Title: Pleurotus ostreatus Glutathione S-transferase (PLEOSDRAFT_1105254) [A0A067NRW7]

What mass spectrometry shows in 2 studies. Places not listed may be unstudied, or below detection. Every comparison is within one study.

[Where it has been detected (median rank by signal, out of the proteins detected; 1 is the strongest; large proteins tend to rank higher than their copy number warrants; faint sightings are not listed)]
* cultured cells — #1000 of 3500 (2 studies, 440 to 1600)

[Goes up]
* xylose only vs glucose only as carbon source, in Pleurotus ostreatus mycelium grown in submerged culture: 5.5x (n=2)
* 30% glucose/70% xylose vs glucose only as carbon source, in Pleurotus ostreatus mycelium grown in submerged culture: 2.7x (n=2)